Telomere repeats-binding bouquet formation protein 1 (Terb1) in Mus musculus

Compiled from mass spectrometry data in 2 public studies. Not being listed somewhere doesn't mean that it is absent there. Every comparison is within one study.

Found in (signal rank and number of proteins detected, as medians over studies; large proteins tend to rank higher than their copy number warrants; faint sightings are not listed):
- round spermatids — rank 4600 of 7000 (1 study)

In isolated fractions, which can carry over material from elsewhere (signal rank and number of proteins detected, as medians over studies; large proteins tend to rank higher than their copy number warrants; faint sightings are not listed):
- gonadal white adipocytes, culture medium — rank 1600 of 6900 (1 study)

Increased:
- sorted male germ cells from mouse testis | zygotene vs leptotene spermatocytes | 7.4-fold (n=3)
- sorted male germ cells from mouse testis | early diplotene vs late pachytene spermatocytes | 3.1-fold (n=3)

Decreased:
- medium conditioned for 24 h by gonadal white adipose tissue adipocytes from high-fat-diet-fed mice | medium from Atg7 knockout adipocytes vs medium from wild type adipocytes, both on high-fat diet | 1.5-fold (n=4)